# CISD1 CDGSH iron-sulfur domain-containing protein 2 in Felis catus

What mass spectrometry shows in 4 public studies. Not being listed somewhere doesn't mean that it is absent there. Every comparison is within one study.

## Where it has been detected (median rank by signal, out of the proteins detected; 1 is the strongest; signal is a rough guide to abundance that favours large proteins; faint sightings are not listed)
oocytes  #410 of 3200 (1 study)
renal medulla  #690 of 2400 (1 study)
skeletal muscle  #690 of 2100 (1 study)
renal cortex  #900 of 2600 (1 study)
brain  #770 of 1300 (1 study)